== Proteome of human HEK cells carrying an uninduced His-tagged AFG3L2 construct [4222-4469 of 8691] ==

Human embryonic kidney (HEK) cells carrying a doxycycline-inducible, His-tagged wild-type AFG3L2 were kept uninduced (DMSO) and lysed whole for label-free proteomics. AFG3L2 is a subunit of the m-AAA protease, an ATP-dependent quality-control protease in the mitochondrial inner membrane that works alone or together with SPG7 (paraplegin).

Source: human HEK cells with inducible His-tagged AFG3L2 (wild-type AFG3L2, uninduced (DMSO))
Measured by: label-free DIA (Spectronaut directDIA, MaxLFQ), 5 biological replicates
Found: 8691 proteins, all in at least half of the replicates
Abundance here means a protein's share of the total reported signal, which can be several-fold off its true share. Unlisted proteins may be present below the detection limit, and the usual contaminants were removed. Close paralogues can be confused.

rank	gene	name	amount (ppm)	seen_in
4222	QRICH1	Transcriptional regulator QRICH1	13	5/5
4223	LRRC1	Leucine-rich repeat-containing protein 1	13	5/5
4224	NRCAM	Neuronal cell adhesion molecule	13	5/5
4225	DIRAS1	GTP-binding protein Di-Ras1	13	5/5
4226	PIK3R2	Phosphatidylinositol 3-kinase regulatory subunit beta	13	5/5
4227	ACTR5	Actin-related protein 5	13	5/5
4228	SUPT7L	STAGA complex 65 subunit gamma	13	5/5
4229	WRN	Bifunctional 3'-5' exonuclease/ATP-dependent helicase WRN	13	5/5
4230	PTPN12	Tyrosine-protein phosphatase non-receptor type 12	13	5/5
4231	CST3	Cystatin-C	13	5/5
4232	PPP1R9A	Neurabin-1	13	5/5
4233	VAC14	Protein VAC14 homolog	13	5/5
4234	TMEM230	Transmembrane protein 230	13	5/5
4235	UBR2	E3 ubiquitin-protein ligase UBR2	13	5/5
4236	CROT	Peroxisomal carnitine O-octanoyltransferase	13	5/5
4237	RRN3	RNA polymerase I-specific transcription initiation factor RRN3	13	5/5
4238	ILRUN	Protein ILRUN	13	5/5
4239	SCRN2	Secernin-2	13	5/5
4240	ZCCHC3	Zinc finger CCHC domain-containing protein 3	13	5/5
4241	PAPOLG	Poly(A) polymerase gamma	13	5/5
4242	ALKBH4	Alpha-ketoglutarate-dependent dioxygenase alkB homolog 4	13	5/5
4243	KCTD10	BTB/POZ domain-containing adapter for CUL3-mediated RhoA degradation protein 3	13	5/5
4244	OFD1	Centriole and centriolar satellite protein OFD1	13	5/5
4245	TSPYL2	Testis-specific Y-encoded-like protein 2	13	5/5
4246	TTF1	Transcription termination factor 1	13	5/5
4247	RACGAP1	Rac GTPase-activating protein 1	13	5/5
4248	SPR	Sepiapterin reductase	13	5/5
4249	NR2C2	Nuclear receptor subfamily 2 group C member 2	13	5/5
4250	MAPK14	Mitogen-activated protein kinase 14	13	5/5
4251	FBXL20	F-box/LRR-repeat protein 20	13	5/5
4252	TTC21B	Tetratricopeptide repeat protein 21B	13	5/5
4253	TIMM8A	Mitochondrial import inner membrane translocase subunit Tim8 A	13	5/5
4254	KLHL26	Kelch-like protein 26	13	5/5
4255	FRYL	Protein furry homolog-like	13	5/5
4256	DOCK1	Dedicator of cytokinesis protein 1	13	5/5
4257	PNPLA6	Patatin-like phospholipase domain-containing protein 6	13	5/5
4258	ZDBF2	DBF4-type zinc finger-containing protein 2	13	5/5
4259	POMK	Protein O-mannose kinase	13	5/5
4260	NCK2	Cytoplasmic protein NCK2	13	5/5
4261	RBIS	Ribosomal biogenesis factor	13	5/5
4262	AGRN	Agrin	13	5/5
4263	MCM3AP	Germinal-center associated nuclear protein	13	5/5
4264	EHBP1	EH domain-binding protein 1	13	5/5
4265	COG3	Conserved oligomeric Golgi complex subunit 3	13	5/5
4266	PSTPIP2	Proline-serine-threonine phosphatase-interacting protein 2	13	5/5
4267	PNPO	Pyridoxine-5'-phosphate oxidase	13	5/5
4268	TDRP	Testis development-related protein	13	5/5
4269	RLIG1	RNA ligase 1	13	5/5
4270	ENPEP	Glutamyl aminopeptidase	13	5/5
4271	SEC11C	Signal peptidase complex catalytic subunit SEC11C	13	5/5
4272	MAN2B1	Lysosomal alpha-mannosidase	13	5/5
4273	ASPM	Abnormal spindle-like microcephaly-associated protein	13	5/5
4274	TBC1D22B	TBC1 domain family member 22B	13	5/5
4275	CASC3	Protein CASC3	13	5/5
4276	MTHFR	Methylenetetrahydrofolate reductase (NADPH)	13	5/5
4277	VEZT	Vezatin	13	5/5
4278	BORCS5	BLOC-1-related complex subunit 5	13	5/5
4279	ARSA	Arylsulfatase A	13	5/5
4280	L3HYPDH	Trans-3-hydroxy-L-proline dehydratase	13	5/5
4281	PACS1	Phosphofurin acidic cluster sorting protein 1	13	5/5
4282	HS2ST1	Heparan sulfate 2-O-sulfotransferase 1	13	5/5
4283	POLR3E	DNA-directed RNA polymerase III subunit RPC5	13	5/5
4284	INPP5A	Inositol polyphosphate-5-phosphatase A	13	5/5
4285	NAGLU	Alpha-N-acetylglucosaminidase	13	5/5
4286	APIP	Methylthioribulose-1-phosphate dehydratase	13	5/5
4287	FOXK1	Forkhead box protein K1	13	5/5
4288	SMAD3	Mothers against decapentaplegic homolog 3	13	5/5
4289	BCKDK	Branched-chain alpha-ketoacid dehydrogenase kinase	13	5/5
4290	PCSK6	Proprotein convertase subtilisin/kexin type 6	13	5/5
4291	DOCK11	Dedicator of cytokinesis protein 11	13	5/5
4292	FKBP7	Peptidyl-prolyl cis-trans isomerase FKBP7	13	5/5
4293	ATAD2B	ATPase family AAA domain-containing protein 2B	13	5/5
4294	SLC25A30	Kidney mitochondrial carrier protein 1	13	5/5
4295	ARFGAP3	ADP-ribosylation factor GTPase-activating protein 3	13	5/5
4296	NTMT1	N-terminal Xaa-Pro-Lys N-methyltransferase 1	13	5/5
4297	PSEN2	Presenilin-2	13	5/5
4298	GOLGA7	Golgin subfamily A member 7	13	5/5
4299	ACTMAP	Actin maturation protease	13	5/5
4300	CRBN	Protein cereblon	13	5/5
4301	TASOR	Protein TASOR	13	5/5
4302	SHPK	Sedoheptulokinase	13	5/5
4303	FNBP1L	Formin-binding protein 1-like	13	5/5
4304	ESCO2	N-acetyltransferase ESCO2	13	5/5
4305	NFIB	Nuclear factor 1 B-type	13	5/5
4306	TARBP2	RISC-loading complex subunit TARBP2	13	5/5
4307	DHX40	Probable ATP-dependent RNA helicase DHX40	13	5/5
4308	D2HGDH	D-2-hydroxyglutarate dehydrogenase, mitochondrial	13	5/5
4309	ALG10	Dol-P-Glc:Glc(2)Man(9)GlcNAc(2)-PP-Dol alpha-1,2-glucosyltransferase	13	5/5
4310	ZBTB11	Zinc finger and BTB domain-containing protein 11	13	5/5
4311	DNA2	DNA replication ATP-dependent helicase/nuclease DNA2	13	5/5
4312	RAD54B	DNA repair and recombination protein RAD54B	13	5/5
4313	JMY	Junction-mediating and -regulatory protein	13	5/5
4314	ZDHHC20	Palmitoyltransferase ZDHHC20	13	5/5
4315	PHC3	Polyhomeotic-like protein 3	12	5/5
4316	PRXL2A	Peroxiredoxin-like 2A	12	5/5
4317	SUMF1	Formylglycine-generating enzyme	12	5/5
4318	SIK3	Serine/threonine-protein kinase SIK3	12	5/5
4319	ITFG1	T-cell immunomodulatory protein	12	5/5
4320	ZNHIT2	Zinc finger HIT domain-containing protein 2	12	5/5
4321	ABCC1	Multidrug resistance-associated protein 1	12	5/5
4322	HOXA9	Homeobox protein Hox-A9	12	5/5
4323	PTRH2	Peptidyl-tRNA hydrolase 2, mitochondrial	12	5/5
4324	NPTX1	Neuronal pentraxin-1	12	5/5
4325	DCTPP1	dCTP pyrophosphatase 1	12	5/5
4326	RABGAP1L	Rab GTPase-activating protein 1-like	12	5/5
4327	TBC1D22A	TBC1 domain family member 22A	12	5/5
4328	ZC3H18	Zinc finger CCCH domain-containing protein 18	12	5/5
4329	BLM	RecQ-like DNA helicase BLM	12	5/5
4330	VARS2	Valine--tRNA ligase, mitochondrial	12	5/5
4331	RETSAT	All-trans-retinol 13,14-reductase	12	5/5
4332	TBC1D10B	TBC1 domain family member 10B	12	5/5
4333	NOL7	U3 small nucleolar RNA-associated protein NOL7	12	5/5
4334	KBTBD6	Kelch repeat and BTB domain-containing protein 6	12	5/5
4335	MARK1	Serine/threonine-protein kinase MARK1	12	5/5
4336	RMND1	Required for meiotic nuclear division protein 1 homolog	12	5/5
4337	SLAIN1	SLAIN motif-containing protein 1	12	5/5
4338	VPS41	Vacuolar protein sorting-associated protein 41 homolog	12	5/5
4339	FXN	Frataxin, mitochondrial	12	5/5
4340	PLCG2	1-phosphatidylinositol 4,5-bisphosphate phosphodiesterase gamma-2	12	5/5
4341	WLS	Protein wntless homolog	12	5/5
4342	NME7	Nucleoside diphosphate kinase homolog 7	12	5/5
4343	RFWD3	E3 ubiquitin-protein ligase RFWD3	12	5/5
4344	RECQL4	ATP-dependent DNA helicase Q4	12	5/5
4345	CYRIB	CYFIP-related Rac1 interactor B	12	5/5
4346	ELMO2	Engulfment and cell motility protein 2	12	5/5
4347	ZIC2	Zinc finger protein ZIC 2	12	5/5
4348	THTPA	Thiamine-triphosphatase	12	5/5
4349	METTL14	N(6)-adenosine-methyltransferase non-catalytic subunit METTL14	12	5/5
4350	AKT1S1	Proline-rich AKT1 substrate 1	12	5/5
4351	CYB5R4	Cytochrome b5 reductase 4	12	5/5
4352	FSD1	Fibronectin type III and SPRY domain-containing protein 1	12	5/5
4353	TTI2	TELO2-interacting protein 2	12	5/5
4354	PXK	PX domain-containing protein kinase-like protein	12	5/5
4355	INTS10	Integrator complex subunit 10	12	5/5
4356	MEGF8	Multiple epidermal growth factor-like domains protein 8	12	5/5
4357	MTMR12	Myotubularin-related protein 12	12	5/5
4358	RSPRY1	RING finger and SPRY domain-containing protein 1	12	5/5
4359	SMAD2	Mothers against decapentaplegic homolog 2	12	5/5
4360	ATP6V1D	V-type proton ATPase subunit D	12	5/5
4361	FAR2	Fatty acyl-CoA reductase 2	12	5/5
4362	SLC6A15	Sodium-dependent neutral amino acid transporter B(0)AT2	12	5/5
4363	CAMK4	Calcium/calmodulin-dependent protein kinase type IV	12	5/5
4364	SETD2	Histone-lysine N-methyltransferase SETD2	12	5/5
4365	DGKH	Diacylglycerol kinase eta	12	5/5
4366	MYC	Myc proto-oncogene protein	12	5/5
4367	ARHGAP18	Rho GTPase-activating protein 18	12	5/5
4368	GPC1	Glypican-1	12	5/5
4369	SECISBP2	Selenocysteine insertion sequence-binding protein 2	12	5/5
4370	SLC25A16	Solute carrier family 25 member 16	12	5/5
4371	CALCOCO1	Calcium-binding and coiled-coil domain-containing protein 1	12	5/5
4372	SORBS1	Sorbin and SH3 domain-containing protein 1	12	5/5
4373	ZHX2	Zinc fingers and homeoboxes protein 2	12	5/5
4374	MAGED4	Melanoma-associated antigen D4	12	5/5
4375	ANKRD26	Ankyrin repeat domain-containing protein 26	12	5/5
4376	NDUFB9	NADH dehydrogenase [ubiquinone] 1 beta subcomplex subunit 9	12	5/5
4377	IFT56	Intraflagellar transport protein 56	12	5/5
4378	ACTR8	Actin-related protein 8	12	5/5
4379	DYM	Dymeclin	12	5/5
4380	PTAR1	Protein prenyltransferase alpha subunit repeat-containing protein 1	12	5/5
4381	RREB1	Ras-responsive element-binding protein 1	12	5/5
4382	CHMP4A	Charged multivesicular body protein 4a	12	5/5
4383	KLHL22	Kelch-like protein 22	12	5/5
4384	ZNF280C	Zinc finger protein 280C	12	5/5
4385	ACP6	Lysophosphatidic acid phosphatase type 6	12	5/5
4386	KIDINS220	Kinase D-interacting substrate of 220 kDa	12	5/5
4387	NBEA	Neurobeachin	12	5/5
4388	KDM5A	Lysine-specific demethylase 5A	12	5/5
4389	MRPL17	Large ribosomal subunit protein bL17m	12	5/5
4390	POU2F1	POU domain, class 2, transcription factor 1	12	5/5
4391	PGBD5	PiggyBac transposable element-derived protein 5	12	5/5
4392	RAI1	Retinoic acid-induced protein 1	12	5/5
4393	ULBP2	UL16-binding protein 2	12	5/5
4394	FAM107B	Protein FAM107B	12	5/5
4395	SLC35B2	Adenosine 3'-phospho 5'-phosphosulfate transporter 1	12	5/5
4396	PUDP	Pseudouridine-5'-phosphatase	12	5/5
4397	ZNF609	Zinc finger protein 609	12	5/5
4398	SLC16A10	Monocarboxylate transporter 10	12	5/5
4399	PFKFB3	6-phosphofructo-2-kinase/fructose-2,6-bisphosphatase 3	12	5/5
4400	SYNE1	Nesprin-1	12	5/5
4401	DOCK9	Dedicator of cytokinesis protein 9	12	5/5
4402	HELB	DNA helicase B	12	5/5
4403	GEN1	Flap endonuclease GEN homolog 1	12	5/5
4404	CELF1	CUGBP Elav-like family member 1	12	5/5
4405	OSBPL1A	Oxysterol-binding protein-related protein 1	12	5/5
4406	NARF	Nuclear prelamin A recognition factor	12	5/5
4407	EPHB4	Ephrin type-B receptor 4	12	5/5
4408	TTC39C	Tetratricopeptide repeat protein 39C	12	5/5
4409	PDE5A	cGMP-specific 3',5'-cyclic phosphodiesterase	12	5/5
4410	SRR	Serine racemase	12	5/5
4411	TAF3	Transcription initiation factor TFIID subunit 3	12	5/5
4412	COX16	Cytochrome c oxidase assembly protein COX16 homolog, mitochondrial	12	5/5
4413	VPS33B	Vacuolar protein sorting-associated protein 33B	12	5/5
4414	CENPS	Centromere protein S	12	5/5
4415	EEF2K	Eukaryotic elongation factor 2 kinase	12	5/5
4416	MED18	Mediator of RNA polymerase II transcription subunit 18	12	5/5
4417	GON4L	GON-4-like protein	12	5/5
4418	NFRKB	Nuclear factor related to kappa-B-binding protein	12	5/5
4419	CNNM4	Metal transporter CNNM4	12	5/5
4420	LARP6	La-related protein 6	12	5/5
4421	NEO1	Neogenin	12	5/5
4422	SCD5	Stearoyl-CoA desaturase 5	12	5/5
4423	SGK3	Serine/threonine-protein kinase Sgk3	12	5/5
4424	UNC119	Protein unc-119 homolog A	12	5/5
4425	ASB3	Ankyrin repeat and SOCS box protein 3	12	5/5
4426	WASHC4	WASH complex subunit 4	12	5/5
4427	IFT81	Intraflagellar transport protein 81 homolog	12	5/5
4428	MTRR	Methionine synthase reductase	12	5/5
4429	GAB1	GRB2-associated-binding protein 1	12	5/5
4430	IKBKB	Inhibitor of nuclear factor kappa-B kinase subunit beta	12	5/5
4431	EYA4	Protein phosphatase EYA4	12	5/5
4432	PPP3CC	Serine/threonine-protein phosphatase 2B catalytic subunit gamma isoform	12	5/5
4433	OPTN	Optineurin	12	5/5
4434	ENOSF1	Mitochondrial enolase superfamily member 1	12	5/5
4435	NSUN6	tRNA (cytosine(72)-C(5))-methyltransferase NSUN6	12	5/5
4436	MRM1	rRNA methyltransferase 1, mitochondrial	12	5/5
4437	ZBTB21	Zinc finger and BTB domain-containing protein 21	12	5/5
4438	LETMD1	LETM1 domain-containing protein 1	12	5/5
4439	ENPP1	Ectonucleotide pyrophosphatase/phosphodiesterase family member 1	12	5/5
4440	DAGLB	Diacylglycerol lipase-beta	12	5/5
4441	STAM2	Signal transducing adapter molecule 2	12	5/5
4442	TAF1	Transcription initiation factor TFIID subunit 1	11	5/5
4443	GPC3	Glypican-3	11	5/5
4444	FBXL14	F-box/LRR-repeat protein 14	11	5/5
4445	EPHA5	Ephrin type-A receptor 5	11	5/5
4446	TENM3	Teneurin-3	11	5/5
4447	NDUFA8	NADH dehydrogenase [ubiquinone] 1 alpha subcomplex subunit 8	11	5/5
4448	VKORC1L1	Vitamin K epoxide reductase complex subunit 1-like protein 1	11	5/5
4449	CEP112	Centrosomal protein of 112 kDa	11	5/5
4450	AMFR	E3 ubiquitin-protein ligase AMFR	11	5/5
4451	SSX2IP	Afadin- and alpha-actinin-binding protein	11	5/5
4452	RPAP1	RNA polymerase II-associated protein 1	11	5/5
4453	UBN1	Ubinuclein-1	11	5/5
4454	BICRA	BRD4-interacting chromatin-remodeling complex-associated protein	11	5/5
4455	MGST3	Glutathione S-transferase 3, mitochondrial	11	4/5
4456	METTL8	tRNA N(3)-cytidine methyltransferase METTL8, mitochondrial	11	5/5
4457	RBSN	Rabenosyn-5	11	5/5
4458	SRC	Proto-oncogene tyrosine-protein kinase Src	11	5/5
4459	SESN1	Sestrin-1	11	5/5
4460	RWDD4	RWD domain-containing protein 4	11	5/5
4461	FANCG	Fanconi anemia group G protein	11	5/5
4462	FBXO9	F-box only protein 9	11	5/5
4463	SLC12A4	Solute carrier family 12 member 4	11	5/5
4464	C1orf174	UPF0688 protein C1orf174	11	5/5
4465	ZDHHC13	Palmitoyltransferase ZDHHC13	11	5/5
4466	MAX	Protein max	11	5/5
4467	PPP1R14B	Protein phosphatase 1 regulatory subunit 14B	11	5/5
4468	CDC42EP1	Cdc42 effector protein 1	11	5/5
4469	DAPK3	Death-associated protein kinase 3	11	5/5